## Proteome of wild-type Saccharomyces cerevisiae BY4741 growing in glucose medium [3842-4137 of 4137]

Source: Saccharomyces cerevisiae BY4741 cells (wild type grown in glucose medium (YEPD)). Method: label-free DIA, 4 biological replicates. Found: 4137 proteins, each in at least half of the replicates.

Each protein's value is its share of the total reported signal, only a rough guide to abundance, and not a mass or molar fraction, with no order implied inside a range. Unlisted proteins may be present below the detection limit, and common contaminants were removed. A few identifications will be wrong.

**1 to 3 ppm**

| gene | accession |
| --- | --- |
| AHC1 | Q12433 |
| AKR2 | Q12013 |
| APC4 | Q04601 |
| APM2 | P38700 |
| AQR1 | P53943 |
| ARG3 | P05150 |
| ATG2 | P53855 |
| ATG23 | Q06671 |
| ATG31 | Q12421 |
| ATG34 | Q12292 |
| ATG7 | P38862 |
| ATP23 | P53722 |
| AUR1 | P36107 |
| BCK2 | P33306 |
| BCS1 | P32839 |
| BLS1 | Q06071 |
| BMT2 | P38278 |
| BNR1 | P40450 |
| BPH1 | P25356 |
| BTN2 | P53286 |
| BUD9 | P53226 |
| CAN1 | P04817 |
| CCW14 | O13547 |
| CCZ1 | P38273 |
| CDC50 | P25656 |
| CDC7 | P06243 |
| CIN8 | P27895 |
| COS9 | P36034 |
| CTF19 | Q02732 |
| CTO1 | P25616 |
| CWC23 | P52868 |
| DBF4 | P32325 |
| DGR2 | P32330 |
| DYN1 | P36022 |
| ECM30 | Q06673 |
| EFM2 | P38347 |
| ELP6 | Q04868 |
| EMP46 | Q12396 |
| ESC2 | Q06340 |
| ESC8 | Q08119 |
| ESL1 | P40456 |
| EXG2 | P52911 |
| FAR1 | P21268 |
| FMP30 | Q02883 |
| FOB1 | O13329 |
| FOX2 | Q02207 |
| FRK1 | Q03002 |
| FYV10 | P40492 |
| GCR1 | P07261 |
| GIP2 | P40036 |
| GPB2 | P39717 |
| GPI8 | P49018 |
| GTR1 | Q00582 |
| HAL9 | Q12180 |
| HIR3 | P47171 |
| HRD1 | Q08109 |
| HSL7 | P38274 |
| HUL5 | P53119 |
| IDP3 | P53982 |
| IRC25 | Q07951 |
| KAP120 | Q02932 |
| KIN3 | P22209 |
| KRE28 | Q04431 |
| KTR7 | P40504 |
| LAS1 | P36146 |
| LCL3 | P53153 |
| MAD3 | P47074 |
| MBR1 | P23493 |
| MCH4 | Q08268 |
| MDM36 | Q06820 |
| MET1 | P36150 |
| MIP1 | P15801 |
| MPS2 | P53159 |
| MRS3 | P10566 |
| MRX8 | Q05473 |
| MSE1 | P48525 |
| MSF1 | P08425 |
| NCA2 | Q12374 |
| NPR3 | P38742 |
| OCT1 | P35999 |
| OGG1 | P53397 |
| PAC2 | P39937 |
| PCL7 | P40186 |
| PCL8 | Q08966 |
| PDH1 | Q12428 |
| PEX13 | P80667 |
| PEX31 | P53203 |
| PHD1 | P36093 |
| POP4 | P38336 |
| PPS1 | P38148 |
| RAD59 | Q12223 |
| RAD61 | Q99359 |
| RCY1 | P39531 |
| REV1 | P12689 |
| RFX1 | P48743 |
| RIT1 | P23796 |
| RMD5 | Q12508 |
| RRG9 | P40156 |
| RRI2 | Q12348 |
| RSF2 | P46974 |
| SCS22 | Q6Q595 |
| SEC59 | P20048 |
| SEF1 | P34228 |
| SEM1 | O94742 |
| SGS1 | P35187 |
| SLI15 | P38283 |
| SLX4 | Q12098 |
| SLX8 | P40072 |
| SND1 | Q04007 |
| SPC97 | P38863 |
| SPG4 | Q04438 |
| SPO12 | P17123 |
| SPO14 | P36126 |
| SPO7 | P18410 |
| SRD1 | P09007 |
| SSP1 | P38871 |
| STB4 | P50104 |
| STE5 | P32917 |
| STE6 | P12866 |
| SUR1 | P33300 |
| SUR7 | P54003 |
| SYT1 | Q06836 |
| TAH18 | Q12181 |
| TAM41 | P53230 |
| TEA1 | P47988 |
| TGL5 | Q12043 |
| TGS1 | Q12052 |
| THI20 | Q08224 |
| TPO2 | P53283 |
| UBP7 | P40453 |
| UBX6 | P47049 |
| ULP2 | P40537 |
| UPC2 | Q12151 |
| VIR1 | P53185 |
| VOA1 | P53262 |
| VPS28 | Q02767 |
| VPS3 | P23643 |
| VPS33 | P20795 |
| YAP5 | P40574 |
| YAT1 | P80235 |
| YCS4 | Q06156 |
| YDL073W | Q07454 |
| YDL177C | Q12257 |
| YDL180W | Q12301 |
| YDL199C | Q12407 |
| YDR222W | Q04925 |
| YDR338C | Q05497 |
| YEL1 | P34225 |
| YGL034C | P53186 |
| YHR131C | P38835 |
| YKL187C | P34231 |
| YLR001C | Q07895 |
| YLR278C | Q05854 |
| YLR345W | Q06137 |
| YMR087W | Q04299 |
| YMR160W | Q03823 |
| YNL195C | P40168 |
| YNR014W | P53719 |
| YOR022C | Q12204 |
| YOR289W | Q12012 |
| YPR084W | Q06821 |

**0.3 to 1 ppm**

| gene | protein id |
| --- | --- |
| ADY2 | P25613 |
| AFI1 | Q99222 |
| AIM20 | P40451 |
| AIM32 | Q04689 |
| ARG80 | P07249 |
| ARP1 | P38696 |
| ATG38 | Q05789 |
| ATH1 | P48016 |
| BOR1 | P53838 |
| CBF2 | P32504 |
| CCC2 | P38995 |
| CCE1 | Q03702 |
| CDC23 | P16522 |
| CHA4 | P43634 |
| CHK1 | P38147 |
| CHL1 | P22516 |
| CIN5 | P40917 |
| CLF1 | Q12309 |
| CRT10 | Q08226 |
| CUE2 | P36075 |
| CUP9 | P41817 |
| CWC22 | P53333 |
| CYC2 | P38909 |
| DIA1 | P54005 |
| DOC1 | P53068 |
| DYN3 | Q04949 |
| ELA1 | P53861 |
| EOS1 | P53938 |
| ERT1 | P38140 |
| EXO1 | P39875 |
| FIR1 | P40020 |
| FLO8 | P40068 |
| FOL3 | Q12676 |
| FRE7 | Q12333 |
| GAB1 | P41733 |
| GAC1 | P28006 |
| GFD2 | P25370 |
| GID7 | P25569 |
| GLG1 | P36143 |
| GUP1 | P53154 |
| GYP8 | P43570 |
| HCM1 | P25364 |
| HMI1 | Q12039 |
| HMX1 | P32339 |
| HNM1 | P19807 |
| IMA1 | P53051 |
| IMA2 | Q08295 |
| INO1 | P11986 |
| INP1 | Q03694 |
| IRE1 | P32361 |
| KTD1 | P39548 |
| LAM4 | P38800 |
| LST4 | P34239 |
| MBA1 | P38300 |
| MCM22 | P47167 |
| MDM34 | P53083 |
| MFA2 | P34166 |
| MRX10 | Q05648 |
| MRX6 | P48564 |
| MSB2 | P32334 |
| MSS18 | P08593 |
| MTC5 | Q03897 |
| MUP1 | P50276 |
| MUS81 | Q04149 |
| OCA5 | P38738 |
| PEP7 | P32609 |
| PEX27 | Q08580 |
| PEX6 | P33760 |
| PHO89 | P38361 |
| POP8 | P38208 |
| PUS6 | P53294 |
| PUT3 | P25502 |
| RAD30 | Q04049 |
| RIC1 | P40395 |
| RIM11 | P38615 |
| RIM8 | P53179 |
| RKM5 | Q12367 |
| RTP1 | Q12751 |
| SAS5 | Q99314 |
| SAY1 | P53324 |
| SDH4 | P37298 |
| SDH6 | Q3E785 |
| SGO1 | Q08490 |
| SRO77 | P38163 |
| SSY5 | P47002 |
| SUT1 | P53032 |
| SWT1 | Q12104 |
| TAD1 | P53065 |
| TAX4 | P47030 |
| TBS1 | P38114 |
| TCM62 | P38228 |
| TDA7 | P53882 |
| TIS11 | P47977 |
| TPK1 | P06244 |
| TRK1 | P12685 |
| TY4B-H | P0C2J7 |
| UBP8 | P50102 |
| UBP9 | P39967 |
| URA10 | P30402 |
| VHS1 | Q03785 |
| VID24 | P38263 |
| XRS2 | P33301 |
| YAP6 | Q03935 |
| YAT2 | P40017 |
| YBR241C | P38142 |
| YDR444W | Q04093 |
| YGL159W | P53110 |
| YIL055C | P40523 |
| YKU70 | P32807 |
| YLR177W | Q06251 |
| YML020W | Q03722 |
| YNL234W | P53857 |
| YPL071C | Q02864 |
| YSP3 | P25036 |
| YVC1 | Q12324 |

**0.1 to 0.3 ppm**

| gene | accession |
| --- | --- |
| AAR2 | P32357 |
| BET2 | P20133 |
| GDT1 | P38301 |
| IBA57 | P47158 |
| IMP1 | P28627 |
| ISM1 | P48526 |
| RAD26 | P40352 |
| STP4 | Q07351 |
| STR3 | P53101 |
| TMA10 | Q06177 |
| UBP16 | Q02863 |
| YOL075C | Q08234 |
| YRR1 | Q12172 |
| YTH1 | Q06102 |

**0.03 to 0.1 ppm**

| symbol | accession |
| --- | --- |
| CSR2 | Q12734 |
| ISF1 | P32488 |
| MAL32/MAL12 | P38158 |
| NDE2 | Q07500 |
| PUT1 | P09368 |
| YHL008C | P38750 |